== KLHL7 – Kelch-like protein 7 in Homo sapiens ==

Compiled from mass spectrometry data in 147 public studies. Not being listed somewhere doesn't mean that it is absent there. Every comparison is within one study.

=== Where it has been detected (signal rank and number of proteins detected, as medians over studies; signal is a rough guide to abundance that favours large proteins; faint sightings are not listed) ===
- 1321N1 cells — no. 920 of 11000 (1 study)
- induced pluripotent stem cells — no. 2300 of 7800 (12 studies, middle half 1900 to 3700)
- blastocyst — no. 2100 of 5800 (1 study)
- germinal vesicle oocytes — no. 2200 of 6000 (1 study)
- iPSC-derived cardiomyocytes — no. 2700 of 8600 (2 studies, 2600 to 2800)
- embryoid bodies — no. 3000 of 9500 (1 study)
- NT2-D1 cells — no. 2200 of 4800 (1 study)
- 2-cell embryo — no. 2600 of 6100 (1 study)
- A-498 cells — no. 2900 of 7400 (1 study)
- K029A cells — no. 2800 of 6600 (1 study)
- cultured cancer cells — no. 3100 of 8300 (1 study)
- HFFF2 cells (Homo sapiens with Human betaherpesvirus 5) — no. 3000 of 6800 (1 study)
- MIA PaCa-2 cells — no. 3200 of 7700 (2 studies, 2700 to 3700)
- pancreatic cancer cells — no. 3100 of 7000 (2 studies, 1200 to 5100)
- granulosa cells — no. 2900 of 5700 (1 study)
- HEK293 cells — no. 3600 of 8900 (7 studies, 3100 to 5800)
- Huh7 cells (Homo sapiens with MERS coronavirus) — no. 3200 of 6900 (1 study)
- embryonic stem cells — no. 3400 of 7200 (5 studies, 2300 to 5500)
- renal proximal tubular epithelial cells — no. 3500 of 7500 (1 study)
- MDA-MB-468 cells — no. 4200 of 11000 (1 study)
- renal proximal tubular epithelial cells (Homo sapiens with BK polyomavirus) — no. 3500 of 7500 (1 study)
- iPSC-derived neurons — no. 3300 of 6300 (2 studies, 2400 to 4100)
- KYSE-270 cells — no. 3800 of 8300 (1 study)
- NALM-6 cells — no. 3800 of 8100 (1 study)
- WM239A cells — no. 3600 of 7200 (1 study)
- Huh7 cells — no. 3800 of 7500 (6 studies, 2400 to 5500)
- HFFF-TERT fibroblasts (Homo sapiens with Human betaherpesvirus 5) — no. 3900 of 7800 (1 study)
- MM.1S cells — no. 4000 of 8300 (1 study)
- fibroblasts (Homo sapiens with Human betaherpesvirus 5) — no. 3700 of 6900 (1 study)
- K562 cells — no. 4000 of 8100 (5 studies, 340 to 4800)
- HaCaT cells (Homo sapiens with Human alphaherpesvirus 1) — no. 3500 of 5800 (1 study)
- A375 cells — no. 4100 of 7900 (2 studies, 2000 to 6100)
- HaCaT cells — no. 3500 of 5800 (1 study)
- trophectoderm-like cells — no. 4300 of 8600 (1 study)
- D283 Med cells — no. 4500 of 9600 (1 study)
- MelJuSo cells — no. 3800 of 6700 (1 study)
- mesenchymal stem cells — no. 3800 of 6800 (1 study)
- LS180 cells — no. 4900 of 11000 (1 study)
- A549 cells — no. 4200 of 8300 (2 studies, 2600 to 5900)
- SK-MEL-28 cells — no. 4800 of 11000 (1 study)
- stem cell-derived cerebral organoids — no. 3500 of 5600 (1 study)
- MAST109 cells — no. 4400 of 8700 (1 study)
- urothelial cells (Homo sapiens with BK polyomavirus) — no. 4100 of 7500 (1 study)
- T-REx-293 cells — no. 4500 of 8900 (1 study)
- MDA-MB-231 cells — no. 4400 of 8300 (2 studies, 3600 to 5300)
- pluripotent stem cells — no. 3700 of 5600 (1 study)
- SH-SY5Y cells — no. 4600 of 8700 (3 studies, 3200 to 5100)
- induced hepatocytes — no. 3800 of 5900 (1 study)
- urothelial cells — no. 4300 of 7500 (1 study)
- Huh7 cells (Homo sapiens with Severe acute respiratory syndrome coronavirus 2) — no. 4400 of 7600 (1 study)
- cerebral organoids — no. 3700 of 5400 (1 study)
- HEK293T cells — no. 4300 of 7400 (8 studies, middle half 3800 to 4900)
- Mast97 cells — no. 4700 of 8700 (1 study)
- KCNR cells — no. 4800 of 8700 (1 study)
- PANC-1 cells — no. 4600 of 8200 (2 studies, 4400 to 4800)
- colon cancer cells — no. 4000 of 6100 (1 study)
- Calu-3 cells (Homo sapiens with Severe acute respiratory syndrome coronavirus 2) — no. 4400 of 7400 (1 study)
- DAOY cells — no. 4300 of 7000 (1 study)
- MEL202 R625G-DEG cells — no. 4600 of 7900 (1 study)
- MD55A3 cells — no. 4600 of 7700 (1 study)
- SW480 cells — no. 4800 of 8200 (4 studies, 4200 to 5500)
- HFFF-TERT fibroblasts — no. 4400 of 7000 (1 study)
- LM2 cells — no. 4600 of 7400 (1 study)
- LP-1 cells — no. 4800 of 8100 (1 study)
- Huh7 cells (Homo sapiens with SARS coronavirus) — no. 4300 of 6500 (1 study)
- 22Rv1 cells — no. 4600 of 7300 (1 study)
- U2OS cells — no. 4800 of 7800 (2 studies, 4300 to 5300)
- OCI-Ly1 cells — no. 4800 of 7900 (1 study)
- umbilical vein endothelial cells — no. 4500 of 6700 (1 study)
- PC-3 cells — no. 5000 of 8300 (2 studies, 4500 to 5600)
- NCI-H929 cells — no. 5100 of 8500 (1 study)
- HFFF-TERT fibroblasts (Homo sapiens with Vaccinia virus) — no. 4700 of 7200 (1 study)
- SW620 cells — no. 5000 of 7900 (1 study)
- N/TERT-1 keratinocytes — no. 4600 of 6900 (1 study)
- HFFF2 cells — no. 4600 of 6700 (1 study)
- fibroblasts — no. 4700 of 6800 (1 study)
- JJN-3 cells — no. 5300 of 8400 (1 study)
- Ramos cells — no. 4800 of 6800 (1 study)
- A549 cells (Homo sapiens with Influenza A virus) — no. 5500 of 8800 (2 studies, 5200 to 5700)
- Jurkat cells — no. 5100 of 7700 (3 studies, 3800 to 6200)
- Flp-In T-REx 293 cells — no. 5300 of 8300 (1 study)
- SW1463 cells — no. 5400 of 8600 (1 study)
- 293T cells — no. 5100 of 7600 (1 study)
- lymphoma cell lines — no. 5600 of 9100 (1 study)
- iPSC-derived neuronal cells — no. 5200 of 7600 (1 study)
- SU.86.86 cells — no. 5300 of 7900 (1 study)
- NCI-H1975 cells — no. 5300 of 7900 (1 study)
- foreskin fibroblasts — no. 5600 of 9000 (1 study)
- CD4+ T cells — no. 5200 of 7700 (1 study)
- 293T cells (Homo sapiens with Severe acute respiratory syndrome coronavirus 2) — no. 5200 of 7600 (1 study)
- EA.hy926 cells — no. 5400 of 7900 (2 studies, 4700 to 6100)
- HCT116 cells — no. 5700 of 8700 (5 studies, 4200 to 6100)
- IMR-90 cells — no. 5900 of 8800 (1 study)
- SNU-C5 cells (Homo sapiens with Escherichia coli) — no. 6400 of 9100 (1 study)

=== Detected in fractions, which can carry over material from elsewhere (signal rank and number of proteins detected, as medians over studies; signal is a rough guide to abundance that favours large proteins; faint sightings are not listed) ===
- naive pluripotent stem cells, chromatin — no. 710 of 5600 (1 study)
- RPE1 cells, chromatin — no. 1400 of 4600 (1 study)

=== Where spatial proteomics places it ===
- nucleus — U2OS cells, NCI-H1568 cells, NCI-H1975 cells, NCI-H2009 cells, Flp-In 293 cells, CFBE41o- cells

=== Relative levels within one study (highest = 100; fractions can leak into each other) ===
- biliary tract cancer cell lines 100, upper aerodigestive tract cancer cell lines 62, liver cancer cell lines 61, central nervous system cancer cell lines 59, down to urinary tract cancer cells 33
- HCC1187 cells 100, HCC1937 cells 59, BT-549 cells 55, HCC1569 cells 49, down to MCF7 cells 28
- embryonic stem cells 100, embryoid bodies 63, foreskin fibroblasts 39
- PEER cells 100, BE-13 cells 69, A3 cells 68, MOLT-14 cells 53, down to CCRF-SB cells 20
- KYSE-270 cells 100, SU.86.86 cells 33, COR-L24 cells 7
- induced pluripotent stem cells 100, HUVEC 11, iPSC-derived endothelial cells 10
- fractions of neural stem cells: nucleus 100, whole 30, cytosol 27

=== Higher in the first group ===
- primary B cells isolated from human peripheral blood and cultured; EBV infection (4 days) vs uninfected: 1.6× (n=3)
- human HEK293T cells; MLN4924 (2 µM, 24 h) vs DMSO: 2.2× (n=3)
- human HFFF-TERT fibroblasts; MG132 (from 2 h after infection) vs no MG132, in vaccinia virus infection at 12 h: 1.3× (n=3)
- human NGN3-inducible iPSC-derived neurons (NGN3m line) differentiated in culture; day 5 vs day 3 of doxycycline-induced NGN3 differentiation: quantified only in Day 5 (n=3)
- human MCF7 breast cancer cells; long-term estrogen-deprived (LTED) vs parental, both serum-starved and unstimulated: 5.5× (n=3)
- human MCF7 breast cancer cells; tamoxifen-resistant (TAMR) vs parental, both serum-starved and unstimulated: 1.5× (n=3)
- human MCF7 breast cancer cells; long-term estrogen-deprived (LTED) cells in their own estrogen-free medium vs parental cells in normal medium: 5× (n=3)
- human MCF7 breast cancer cells; tamoxifen-resistant (TAMR) cells with 4-hydroxytamoxifen vs parental cells in normal medium: 1.8× (n=3)

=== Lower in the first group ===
- brain organoids derived from human induced pluripotent stem cells; prototypic OROV BeAn infection vs mock: quantified only in Mock (n=3)
- 10-week cortical organoids differentiated from human induced pluripotent stem cells vs human induced pluripotent stem cells (UCLiOO017-A-1 line); cortical organoids (IDMA medium) vs undifferentiated iPSCs: 8× (n=3)
- human neural stem cells differentiated in culture for 14 days vs human neural stem cells in culture; 14 days of differentiation (PBS) vs undifferentiated: 1.5× (n=3)
- embryoid bodies differentiated from human hi12 iPSCs vs human hi12 induced pluripotent stem cells; embryoid bodies vs iPSCs: 1.9× (n=3)
- embryoid bodies differentiated from human H9 embryonic stem cells vs human H9 embryonic stem cells; embryoid body differentiation vs undifferentiated stem cells: 1.6× (n=3)
- embryoid bodies differentiated from human HS980 embryonic stem cells vs human HS980 embryonic stem cells; embryoid body differentiation vs undifferentiated stem cells: 1.7× (n=3)
- human HEK293 wild-type cells; hypoxia (1% O2, 1 week) vs normoxia (21% O2): 2.1× (n=3)
- human HepG2 hepatoma cells; diclofenac plus interleukin-6 vs interleukin-6 alone: 2.5× (n=3)
- human HMC3 microglial cells; narciclasine (24 h) vs DMSO: 1.9× (n=3)
- human Huh7.5 hepatoma cells transduced with lentivirus; Zika virus infection vs mock, in empty-vector control cells: 2.5× (n=4)
- human Huh7.5 hepatoma cells transduced with lentivirus; dengue virus 2 infection vs mock, in empty-vector control cells: 1.7× (n=5)
- total lysate of human IMR90 lung fibroblasts; replicative senescent vs proliferative: 1.7× (n=4)
- human hiPSC-derived Ngn2-induced neurons vs human hiPSCs; Ngn2-induced neurons (18 days) vs hiPSCs: 3.6× (n=2)
- H9 human embryonic stem cells differentiating into induced neurons by NGN2 induction; day 1 vs day 0 of neuronal differentiation: 1.4× (n=2)
- H9 human embryonic stem cells differentiating into induced neurons by NGN2 induction; day 2 vs day 0 of neuronal differentiation: 2.5× (n=2)
- H9 human embryonic stem cells differentiating into induced neurons by NGN2 induction; day 4 vs day 0 of neuronal differentiation: 3× (n=2)
- H9 human embryonic stem cells differentiating into induced neurons by NGN2 induction; day 6 vs day 0 of neuronal differentiation: 3.3× (n=2); this study has 3 more such comparisons
- human iPSC-derived cells carrying doxycycline-inducible NGN2, cultured feeder-free; day 7 of neuronal induction vs undifferentiated iPSCs: 5.2× (n=3)
- human iPSC-derived cells carrying doxycycline-inducible NGN2, cultured feeder-free; day 14 of neuronal induction vs undifferentiated iPSCs: 4.8× (n=3)
- human iPSC-derived cardiomyocytes; day 60 vs day 5 of maturation, wild type: 2.7× (n=3)
- human iPSC-derived endothelial cells vs human induced pluripotent stem cells; iPSC-derived endothelial cells (day 21) vs undifferentiated iPSCs: 8.9× (n=3)
- human induced pluripotent stem cells differentiated into keratinocytes in culture; day 17 of differentiation vs day 0: 2.4× (n=5)
- human KOLF2.1J iPSCs differentiated into neurons in culture; day 3 of neuronal differentiation vs undifferentiated iPSCs: 2.4× (n=5)
- human KOLF2.1J iPSCs differentiated into neurons in culture; day 7 of neuronal differentiation vs undifferentiated iPSCs: 2.4× (n=5)
- human KOLF2.1J iPSCs differentiated into neurons in culture; day 10 of neuronal differentiation vs undifferentiated iPSCs: 2.5× (n=5)
- human KOLF2.1J iPSCs differentiated into neurons in culture; day 14 of neuronal differentiation vs undifferentiated iPSCs: 2.8× (n=5); this study has 2 more such comparisons
- human NGN3-inducible iPSC-derived neurons (NGN3m line) differentiated in culture; day 1 vs day 0 of doxycycline-induced NGN3 differentiation: 2.3× (n=3)
- human NGN3-inducible iPSC-derived neurons (NGN3m line) differentiated in culture; day 3 vs day 0 of doxycycline-induced NGN3 differentiation: quantified only in Day 0 (n=3)
- human NGN3-inducible iPSC-derived neurons (NGN3m line) differentiated in culture; day 5 vs day 0 of doxycycline-induced NGN3 differentiation: 2.7× (n=3)
- human Ff-I01 iPSCs differentiated into hepatocyte-like cells in 2D culture; day 4 of differentiation vs day 0 iPSCs: 2× (n=2)
- human Ff-I01 iPSCs differentiated into hepatocyte-like cells in 2D culture; day 11 of differentiation vs day 0 iPSCs: 1.8× (n=3)
- human Ff-I01 iPSCs differentiated into hepatocyte-like cells in 2D culture; day 13 of differentiation vs day 0 iPSCs: 2.2× (n=3)
- human Ff-I01 iPSCs differentiated into hepatocyte-like cells in 2D culture; day 17 of differentiation vs day 0 iPSCs: 2.2× (n=2)
- human Ff-I01 iPSCs differentiated into hepatocyte-like cells in 2D culture; day 21 of differentiation vs day 0 iPSCs: 2.7× (n=3)
- human K029A melanoma cells; chronic BRAF-inhibitor resistant vs parental, both DMSO-treated: 1.6× (n=3)
- human OMM2.5 uveal melanoma cells expressing Cas9 with a doxycycline-inducible CDS2 sgRNA; doxycycline-induced CDS2 knockout vs DMSO vehicle: 1.4× (n=3)
- human ReNcell neural stem cells differentiated into neurons; day 8 vs day 0 of neuronal induction, 2D culture: 1.7× (n=2)
- human ReNcell neural stem cells differentiated into neurons; day 18 vs day 0 of neuronal induction, 2D culture: 1.6× (n=2)
- human SK-N-BE2 neuroblastoma cells expressing Cas9; MPP8 knockout vs non-targeting control: quantified only in NTC control (n=3)
- human pluripotent stem cells differentiating into cerebral organoids; 8 days vs 0 min of differentiation: 1.3× (n=4)
- human SW620 colorectal adenocarcinoma cells vs human SW480 colorectal adenocarcinoma cells; SW620 vs SW480 cells: 1.6× (n=3)
- PMA-differentiated human THP-1 macrophages; MVA infection (12 h) vs mock-infected (12 h): 1.4× (n=2)
- PMA-differentiated human THP-1 macrophages; MVA infection with cytosine arabinoside (12 h) vs mock-infected (12 h): 1.4× (n=2)
- human UM-Chor1 chordoma cells expressing Cas9; TBXT-inhibiting DARPin D4 vs control DARPin E3_5, both with non-targeting sgRNA: 4.3× (n=3)
- human UM-Chor1 chordoma cells expressing Cas9; TBXT-inhibiting DARPin D4 vs control DARPin E3_5, both with IGFBP3 knockout: 4.2× (n=3)

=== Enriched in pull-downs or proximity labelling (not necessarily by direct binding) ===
- anti-FLAG pull-downs from human HEK293T cells; FLAG-Nup50 (aa 1-120) pull-down vs empty vector: quantified only in FLAG-Nup50 1-120 (n=3)
- anti-EVI1 immunoprecipitates from nuclear lysates of human MUTZ3 cells vs IgG control immunoprecipitates from nuclear lysates of human MUTZ3 cells; EVI1 IP vs IgG IP, in 4x PLASS control cells: quantified only in EVI1 IP PLASS (n=3)
- StcE E447D mucin pull-downs from human SK-BR-3 breast cancer cell lysate vs human SK-BR-3 breast cancer cell lysate; StcE E447D pull-down vs unenriched lysate: 30× (n=3)

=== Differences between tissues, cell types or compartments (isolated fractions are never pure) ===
- Homo sapiens; foreskin fibroblasts vs H9 embryonic stem cells: 2.6× lower (n=3)
- Homo sapiens; foreskin fibroblasts vs HS980 embryonic stem cells: 2.1× lower (n=3)
- Homo sapiens HEK293F cells; nuclear fraction vs cytoplasmic fraction: 5.7× higher (n=4)
- Homo sapiens; HUVECs vs iPSCs: 8.9× lower (n=3)
- Homo sapiens; hiPS cells vs HEK293 cells, both carrying inducible KRAB-dCas9: 14× higher (n=3)
- human neural stem cells; nucleus vs whole cell input: 3.2× higher (n=4)
- human neural stem cells; nucleus vs cytosol: 3.8× higher (n=4)